Akkermansia muciniphila 6-phosphofructokinase (Amuc_0210)

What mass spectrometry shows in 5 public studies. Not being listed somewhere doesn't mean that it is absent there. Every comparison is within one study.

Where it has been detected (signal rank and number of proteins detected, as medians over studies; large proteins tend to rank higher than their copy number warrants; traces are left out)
- cultured cells [#240 of 710 (3 studies, 60 to 260)]
- feces (Mus musculus with Bacteroides caecimuris with Akkermansia muciniphila) [#1500 of 3900 (1 study)]

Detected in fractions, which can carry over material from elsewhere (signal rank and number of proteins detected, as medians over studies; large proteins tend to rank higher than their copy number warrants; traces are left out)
- cultured cells, EV-free supernatant [#87 of 1000 (1 study)]

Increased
- added Akkermansia muciniphila vs Bacteroides caecimuris alone, in control mice [feces of gnotobiotic mice colonized with Bacteroides caecimuris]: quantified only in wild type, +Akkermansia (n=6)
- added Akkermansia muciniphila vs Bacteroides caecimuris alone, in Hsp60-deleted mice [feces of gnotobiotic mice colonized with Bacteroides caecimuris]: quantified only in Hsp60 deletion, +Akkermansia (n=6)

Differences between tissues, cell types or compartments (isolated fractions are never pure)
- extracellular vesicles vs EV-free supernatant [secreted fractions of Akkermansia muciniphila culture medium]: 16x lower (n=3)